## Homo sapiens TRIP12 – E3 ubiquitin-protein ligase TRIP12 [Q14669] (entries 1 to 293 of 881)

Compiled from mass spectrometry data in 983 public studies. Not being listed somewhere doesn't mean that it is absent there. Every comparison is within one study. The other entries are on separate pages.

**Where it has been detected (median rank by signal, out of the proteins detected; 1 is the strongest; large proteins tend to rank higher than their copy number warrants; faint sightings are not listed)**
soleus muscle — #120 of 5800 (1 study)
testis — #200 of 5700 (1 study)
A549 cells (Homo sapiens with Simian adenovirus Y25 with Severe acute respiratory syndrome coronavirus 2) — #270 of 6400 (1 study)
hair shaft — #79 of 440 (1 study)
metastatic pancreatic ductal adenocarcinoma tumor — #350 of 7000 (1 study)
SNU-423 cells — #350 of 6600 (1 study)
D283 Med cells — #440 of 9600 (1 study)
KBM-7 cells — #400 of 7500 (1 study)
OCI-Ly1 cells — #420 of 7900 (1 study)
HCCLM3 cells — #370 of 5800 (1 study)
RC-K8 cells — #450 of 7800 (1 study)
AGS cells — #380 of 5300 (3 studies, 340 to 2100)
1BR3-hTERT cells — #460 of 7400 (1 study)
embryoid bodies — #450 of 7200 (1 study)
BT-20 cells — #480 of 8100 (1 study)
giant cell tumor of bone cells — #460 of 7000 (1 study)
LM2 cells — #500 of 7400 (1 study)
Hep3B2.1-7 cells — #490 of 6600 (1 study)
ovarian clear cell carcinoma cells — #520 of 6100 (1 study)
iPSC-derived neural cells — #640 of 8300 (1 study)
MDA-MB-435 cells — #320 of 2000 (1 study)
fibroblasts (Homo sapiens with Human betaherpesvirus 5) — #600 of 6900 (1 study)
QBI-293 cells — #600 of 7000 (1 study)
NALM-6 cells — #650 of 8100 (1 study)
NCI-H929 cells — #670 of 8500 (1 study)
iPSC-derived neuronal cells — #640 of 7600 (1 study)
K029A cells — #600 of 6600 (1 study)
JJN-3 cells — #700 of 8400 (1 study)
HLE-B3 cells — #520 of 4600 (1 study)
SNU-C5 cells (Homo sapiens with Escherichia coli) — #740 of 9100 (1 study)
1321N1 cells — #810 of 11000 (1 study)
SCC13 cells — #530 of 4400 (1 study)
cultured breast cell line — #700 of 6900 (1 study)
fibroblasts (Homo sapiens with Murine respirovirus) — #730 of 7300 (1 study)
NCI-H1568 cells — #730 of 7200 (1 study)
TIG-3 cells — #720 of 6700 (1 study)
MRC-5 cells (Homo sapiens with Simian adenovirus Y25 with Severe acute respiratory syndrome coronavirus 2) — #680 of 5900 (1 study)
SNU-C5 cells — #800 of 8000 (1 study)
A673 cells — #690 of 5900 (2 studies, 610 to 760)
SU.86.86 cells — #800 of 7900 (1 study)
HFFF-TERT fibroblasts (Homo sapiens with human cytomegalovirus) — #680 of 5800 (1 study)
A549 cells (Homo sapiens with Human adenovirus C serotype 5) — #710 of 5600 (1 study)
cancer cell lines — #810 of 6900 (2 studies, 540 to 1100)
tumor — #770 of 6200 (1 study)
bone marrow mesenchymal stem cells — #730 of 5500 (2 studies, 590 to 880)
MCF7 and T47D cells — #860 of 7400 (1 study)
foreskin fibroblasts — #860 of 7200 (1 study)
SW1710 cells — #520 of 2500 (1 study)
RT-112 cells — #520 of 2600 (1 study)
HBLAK cells — #520 of 2400 (1 study)
osteosarcoma cells — #900 of 7100 (1 study)
osteoblasts — #930 of 7100 (1 study)
N/TERT-1 keratinocytes — #940 of 6900 (1 study)
skeletal muscle fibers — #560 of 2400 (3 studies, 61 to 1500)
MIA PaCa-2 cells — #830 of 5200 (11 studies, middle half 690 to 1200)
bladder cancer cell lines — #810 of 4900 (1 study)
cultured cancer cells — #1100 of 8300 (1 study)
low-grade serous ovarian cancer cells — #700 of 3400 (1 study)
tumor pericytes — #900 of 5600 (1 study)
Burkitt lymphoma tumor — #850 of 4900 (1 study)
WM239A cells — #1100 of 7200 (1 study)
GP2d cells — #980 of 6200 (1 study)
urothelial cells (Homo sapiens with BK polyomavirus) — #1100 of 7500 (1 study)
HaCaT cells (Homo sapiens with Human alphaherpesvirus 1) — #990 of 5800 (1 study)
naive pluripotent stem cells — #860 of 4300 (1 study)
RH36 cells — #860 of 4300 (1 study)
ARPE-19 cells — #1200 of 8300 (1 study)
urothelial cells — #1100 of 7500 (1 study)
Ewing sarcoma xenograft tumors (Homo sapiens with Mus musculus) — #990 of 5600 (1 study)
Patu-T cells — #700 of 2800 (1 study)
SK-MEL-28 cells — #1100 of 7000 (2 studies, 1000 to 1200)
colorectal cancer organoids — #1100 of 6200 (3 studies, 1000 to 1800)
LS180 cells — #1400 of 11000 (1 study)
THP-1 macrophages (Homo sapiens with Vaccinia virus) — #1200 of 7200 (1 study)
TEX cells — #1100 of 6800 (1 study)
HFFF-TERT fibroblasts — #1100 of 6900 (2 studies, 930 to 1300)
kidney tubular epithelial cells — #1300 of 9200 (1 study)
MDA-MB-231-LM2 cells — #1000 of 5600 (1 study)
renal proximal tubular epithelial cells (Homo sapiens with BK polyomavirus) — #1200 of 7500 (1 study)
MD55A3 cells — #1200 of 7700 (1 study)
lentoid bodies — #1300 of 8700 (1 study)
HFFF-TERT fibroblasts (Homo sapiens with Vaccinia virus) — #1200 of 6900 (2 studies, 980 to 1400)
UM-UC-3 cells — #910 of 4100 (2 studies, 480 to 1300)
HFFF2 cells — #1200 of 6700 (1 study)
OV81.2 cells — #1200 of 7200 (1 study)
451Lu cells — #890 of 4000 (1 study)
TT cells — #1300 of 8100 (1 study)
peripheral blood mononuclear cells — #1100 of 6100 (4 studies, 810 to 4000)
bone marrow stromal stem cells — #870 of 3700 (1 study)
embryonic stem cells — #1200 of 7200 (5 studies, 790 to 3300)
Huh7 cells (Homo sapiens with MERS coronavirus) — #1200 of 6900 (1 study)
T2 cells — #1000 of 4700 (1 study)
dermal microvascular endothelial cells — #1200 of 6700 (2 studies, 1100 to 1300)
A549 cells (Homo sapiens with Influenza B virus) — #1100 of 5300 (1 study)
iPSC-derived retinal pigment epithelium — #1300 of 7600 (1 study)
MOLT-4 cells — #1100 of 5600 (2 studies, 1100 to 1200)
renal proximal tubular epithelial cells — #1300 of 7500 (1 study)
C-28/I2 cells — #940 of 3800 (1 study)
fibroblasts (Homo sapiens with human cytomegalovirus) — #1300 of 6600 (1 study)
HFFF-TERT fibroblasts (Homo sapiens with Human betaherpesvirus 5) — #1300 of 7000 (2 studies, 1200 to 1400)
lymphoma cell lines — #1500 of 9100 (1 study)
HFFF2 cells (Homo sapiens with Human betaherpesvirus 5) — #1300 of 6800 (1 study)
RD cells — #1400 of 7700 (2 studies, 1100 to 1700)
HEK293 Flp-In cells — #1500 of 8400 (1 study)
fibroblasts — #1300 of 7000 (4 studies, 760 to 2800)
ERα-CALUX cells — #1100 of 4700 (1 study)
HUVEC-CS cells — #1200 of 5900 (1 study)
PSN1 cells — #1500 of 8900 (1 study)
IMR-32 cells — #910 of 3200 (1 study)
hCMEC/D3 cells — #1200 of 5500 (2 studies, 430 to 2000)
293T cells (Homo sapiens with Severe acute respiratory syndrome coronavirus 2) — #1400 of 7600 (1 study)
lymphoblastoid cells — #970 of 3600 (2 studies, 490 to 1500)
CHP-212 cells — #710 of 1900 (1 study)
PEO1 cells — #1300 of 6300 (1 study)
Panc-1 cells — #1300 of 6600 (5 studies, 550 to 2200)
SET-2 cells — #1300 of 5900 (1 study)
293T cells — #1400 of 7600 (1 study)
A549 cells (Homo sapiens with Influenza A virus) — #1400 of 7100 (4 studies, 1100 to 1600)
KYSE-270 cells — #1500 of 8300 (1 study)
T24 cells — #1300 of 5700 (3 studies, 650 to 2200)
COR-L24 cells — #1600 of 8500 (1 study)
liver sinusoidal endothelial cells — #1400 of 6800 (1 study)
prostate cancer organoids — #1400 of 7100 (1 study)
LS1034 cells — #1500 of 7900 (1 study)
placenta barrier model — #1500 of 7000 (1 study)
RKO cells — #1300 of 5200 (9 studies, middle half 890 to 1700)
NB4 cells — #1300 of 6000 (1 study)
MEL202 R625G-DEG cells — #1600 of 7900 (1 study)
OV231 cells — #1500 of 7200 (1 study)
AsPC-1 cells — #1300 of 5300 (2 studies, 990 to 1600)
MM6 cells — #1400 of 5900 (1 study)
A549 cells — #1400 of 6500 (24 studies, middle half 1200 to 2100)
pleura — #1300 of 5500 (1 study)
MRC-5 cells — #1200 of 4700 (2 studies, 730 to 1700)
SUIT-2.028 cells — #740 of 1700 (1 study)
Panc 10.05 cells — #1300 of 5500 (1 study)
A549-ACE2 cells (Homo sapiens with Severe acute respiratory syndrome coronavirus 2) — #1400 of 5700 (3 studies, 600 to 2500)
BJ-5ta cells — #1400 of 6400 (1 study)
induced pluripotent stem cells — #1600 of 7500 (16 studies, middle half 1200 to 2600)
iPSC-derived astrocytes (Homo sapiens with JC polyomavirus) — #1600 of 7600 (1 study)
SKOV3-IP1 cells — #1400 of 6300 (1 study)
HEL92.1.7 cells — #1400 of 5800 (1 study)
U-87 MG cells — #1600 of 7400 (3 studies, 1400 to 1600)
T-ALL cells — #1600 of 7500 (1 study)
glioblastoma cells — #1500 of 6800 (4 studies, 890 to 3000)
iPSC-derived endothelial cells — #1500 of 6700 (1 study)
MDA-MB-468 cells — #1400 of 6200 (4 studies, 1300 to 1700)
HAP1 cells — #1600 of 7100 (11 studies, middle half 1000 to 2000)
A549-ACE2 cells — #1400 of 5700 (3 studies, 530 to 2400)
MO3.13 cells — #770 of 1700 (3 studies, 500 to 910)
HSMM-C3 cells — #1200 of 4100 (1 study)
pericytes — #1500 of 6500 (1 study)
urothelial tumoroids — #1200 of 3800 (1 study)
gastric cancer cell lines — #1700 of 7500 (1 study)
MFM223 and MDA-MB-231 cells — #1600 of 6900 (1 study)
stem cell-derived cerebral organoids — #1500 of 5600 (1 study)
SUM159PT cells — #1500 of 5600 (5 studies, 630 to 3600)
CD4+ T cells — #1700 of 7700 (3 studies, 1500 to 1900)
hTERT RPE-1 cells — #1700 of 7100 (3 studies, 570 to 2800)
CD4+CCR6+ T cells — #1400 of 5000 (1 study)
HT-1080 cells — #1600 of 6600 (4 studies, 1000 to 2700)
CD34+ hematopoietic stem/progenitor cells — #1700 of 7000 (1 study)
SK-BR-3 cells — #1500 of 5600 (3 studies, 1400 to 1600)
trophectoderm-like cells — #1800 of 8600 (1 study)
UT-7 cells — #1500 of 5900 (1 study)
HFF-1 cells — #1500 of 5400 (3 studies, 1400 to 3100)
Huh7 cells (Homo sapiens with SARS coronavirus) — #1600 of 6500 (1 study)
astrocytes (Homo sapiens with Human immunodeficiency virus 1 with Severe acute respiratory syndrome coronavirus 2) — #1500 of 5600 (1 study)
H1299 cells — #1700 of 7300 (3 studies, 1600 to 2500)
NT2-D1 cells — #1400 of 4800 (1 study)
pancreatic stellate cells — #1300 of 4200 (1 study)
HPAC cells — #1600 of 6100 (1 study)
NCI-H660 cells — #2000 of 9500 (1 study)
THP-1 cells (Homo sapiens with Semliki Forest virus) — #1400 of 4900 (1 study)
OCI-AML2 cells — #1600 of 6100 (1 study)
MNT-1 cells — #1600 of 5800 (2 studies, 900 to 2200)
HUVEC — #1700 of 6500 (5 studies, 1500 to 2700)
KM12L4a cells — #1600 of 5600 (1 study)
organotypic epidermis — #1700 of 6700 (1 study)
peripheral blood leukemia cells — #1600 of 5600 (3 studies, 1400 to 1600)
urothelial tumor cells — #1300 of 3700 (1 study)
HFF-1 cells (Homo sapiens with Human betaherpesvirus 5) — #1500 of 5100 (1 study)
SIG-M5 cells — #1600 of 5800 (1 study)
HCT116 cells — #1500 of 5400 (32 studies, middle half 1000 to 1800)
NB1 cells — #1900 of 8300 (2 studies, 950 to 2900)
hepatic stellate cells — #1700 of 6400 (1 study)
Mono-Mac-6 cells — #1600 of 6000 (1 study)
KG-1 cells — #1600 of 6000 (1 study)
C-33 A cells — #780 of 1400 (1 study)
low-density neutrophils — #1200 of 3200 (1 study)
cancer-associated fibroblasts — #1700 of 6700 (2 studies, 690 to 2800)
Hs 578T cells — #1600 of 5600 (2 studies)
pericytes (Homo sapiens with Severe acute respiratory syndrome coronavirus 2) — #1700 of 6500 (1 study)
colon cancer cells — #1700 of 6100 (1 study)
OVCAR-3 cells — #2000 of 8700 (2 studies, 1400 to 2600)
U1 cells (Homo sapiens with Human immunodeficiency virus 1) — #1700 of 6400 (1 study)
iPSC-derived microglia — #1800 of 6700 (2 studies, 780 to 2700)
astrocytes (Homo sapiens with Severe acute respiratory syndrome coronavirus 2) — #1600 of 5600 (1 study)
KG-1a cells — #1700 of 6000 (1 study)
patient-derived tumoroids — #1800 of 6600 (1 study)
peripheral blood AML blasts — #1600 of 5500 (1 study)
mesenchymal stem cells — #1700 of 6300 (3 studies, 550 to 2100)
HMC3 cells — #2000 of 8100 (2 studies, 960 to 3000)
pericytes (Homo sapiens with Human immunodeficiency virus 1 with Severe acute respiratory syndrome coronavirus 2) — #1800 of 6500 (1 study)
OCI-AML5 cells — #1700 of 5900 (1 study)
SW1990 cells — #1800 of 7000 (1 study)
SD-1 cells — #1700 of 5700 (1 study)
OECM-1 cells — #1800 of 6700 (1 study)
SKM-1 cells — #1700 of 6000 (1 study)
SF188 cells — #1200 of 2800 (1 study)
ML-2 cells — #1700 of 5800 (1 study)
A375R cells — #1700 of 5600 (1 study)
pancreatic neuroendocrine neoplasm — #1900 of 7000 (1 study)
SW480 and SW620 cells — #1400 of 3700 (1 study)
Flp-In T-REx 293 cells — #2100 of 8300 (1 study)
THP-1 cells — #1600 of 4800 (16 studies, middle half 1200 to 2300)
A549-hACE2 cells (Homo sapiens with Severe acute respiratory syndrome coronavirus 2) — #1900 of 6700 (1 study)
KM12 cells — #1700 of 5500 (2 studies, 1600 to 1800)
CHME3 cells — #1400 of 3800 (1 study)
ABC-1 cells — #1300 of 3300 (1 study)
NCH82 cells — #1200 of 2600 (1 study)
A549-hACE2 cells — #1900 of 6700 (1 study)
CuFi-5 cells — #1400 of 3700 (1 study)
iPSC-derived cardiac cells — #1900 of 6800 (1 study)
CHLA-266 cells — #1200 of 2700 (1 study)
SW620 cells — #1900 of 6700 (4 studies, 1400 to 2600)
LM3 cells — #1700 of 5300 (1 study)
iPSC-derived macrophages — #2000 of 7200 (2 studies, 1600 to 2400)
regulatory T cells — #1300 of 3100 (1 study)
Huh7 cells (Homo sapiens with Severe acute respiratory syndrome coronavirus 2) — #1800 of 5900 (2 studies, 1200 to 2400)
AC16 cells (Homo sapiens with Severe acute respiratory syndrome coronavirus 2) — #1600 of 4400 (1 study)
SH-SY5Y cells — #2100 of 7500 (11 studies, middle half 1400 to 2900)
trophectoderm stem cells — #1300 of 3000 (1 study)
bone marrow mesenchymal stromal cells — #1800 of 5800 (1 study)
WM-266-4 cells — #1200 of 2500 (1 study)
OCI-AML3 cells — #1700 of 5100 (2 studies, 1300 to 2100)
SK-MEL-2 cells — #2100 of 8000 (1 study)
A375 cells — #1900 of 6000 (13 studies, middle half 1300 to 2300)
AC16 cells — #1900 of 6500 (2 studies, 1800 to 2100)
SCaBER cells — #1800 of 5400 (1 study)
T-REx-293 cells — #2000 of 7100 (2 studies, 1500 to 2600)
valve interstitial cells — #2100 of 7600 (1 study)
NCI-H23 cells — #1800 of 5400 (2 studies, 1300 to 2300)
cerebral organoids — #2000 of 6800 (5 studies, 1300 to 2300)
U251 cells — #1800 of 5400 (1 study)
A549 cells (Homo sapiens with Severe acute respiratory syndrome coronavirus 2) — #1600 of 4500 (3 studies, 1400 to 2100)
HT-29 cells — #2100 of 7500 (5 studies, 350 to 3100)
MDA-MB-231 cells — #1800 of 5200 (26 studies, middle half 1200 to 2300)
iPS cells — #1500 of 3800 (4 studies, 1200 to 2400)
Calu-3 cells — #2100 of 7400 (2 studies, 1500 to 2700)
thymus — #1400 of 3100 (1 study)
induced neurons — #2000 of 6700 (4 studies, 1500 to 2900)
pancreatic cancer cells — #2100 of 7000 (2 studies, 2000 to 2100)
skeletal muscle myotubes — #1400 of 3300 (1 study)
DKFZ-BT66 cells — #1900 of 5700 (1 study)
cholangiocytes — #2100 of 7500 (1 study)
DKFZ-BT40 cells — #1900 of 5600 (1 study)
A-498 cells — #1800 of 5300 (2 studies, 1700 to 2000)
conventional CD4+ T cells — #1400 of 3000 (1 study)
dermal lymphatic endothelial cells — #1700 of 4600 (1 study)
RS4;11 cells — #1900 of 5800 (1 study)
iPSC-derived myoblasts — #1900 of 5700 (1 study)
skin tumor — #2000 of 6500 (1 study)
endothelial cells — #1700 of 4300 (1 study)
brain organoids (Homo sapiens with Oropouche virus) — #1800 of 5200 (1 study)
HEK293T cells — #1900 of 5500 (42 studies, middle half 1400 to 2200)
HFF-1 cells (Homo sapiens with Monkeypox virus) — #1400 of 3000 (1 study)
SeAx cells — #1500 of 3500 (1 study)
N/TERT keratinocytes — #1700 of 4700 (1 study)
MCF7 cells — #2000 of 5900 (21 studies, middle half 1600 to 2800)
ES-2 cells — #1800 of 4800 (1 study)
Ewing sarcoma cells — #2200 of 7300 (1 study)
RD cells (Homo sapiens with Enterovirus A71) — #1300 of 2600 (1 study)
BT-549 cells — #2100 of 7000 (3 studies, 920 to 2400)
A1847 cells — #1700 of 4400 (1 study)
OE33 cells — #1900 of 5500 (1 study)
Calu-3 cells (Homo sapiens with Severe acute respiratory syndrome coronavirus 2) — #2200 of 7400 (4 studies, 710 to 2700)
HepG2 cells — #2000 of 6200 (19 studies, middle half 1600 to 2600)
HaCaT cells — #2200 of 7100 (4 studies, 830 to 2700)
Flp-In 293 cells — #2300 of 7700 (1 study)
H4 cells — #1900 of 5100 (1 study)
SW1463 cells — #2400 of 8600 (1 study)
HEK293T cells (Homo sapiens with Severe acute respiratory syndrome coronavirus 2) — #1900 of 5200 (1 study)
neural stem cells — #2400 of 8400 (2 studies, 1900 to 2900)
HPNE cells — #1900 of 4900 (1 study)
HBEC3-KT cells — #1800 of 4600 (1 study)
THP-1 cells (Homo sapiens with Mycobacterium marinum) — #1500 of 3100 (1 study)
monocytes — #1500 of 3400 (2 studies, 1500 to 1600)
esophagus — #2100 of 5900 (2 studies, 1700 to 2400)
OKF6/TERT1 cells — #1700 of 4100 (1 study)
CD3+ T cells — #1500 of 3100 (1 study)
bronchial epithelial cells (Homo sapiens with Severe acute respiratory syndrome coronavirus 2) — #2000 of 5400 (1 study)
MelJuSo cells — #2200 of 6700 (1 study)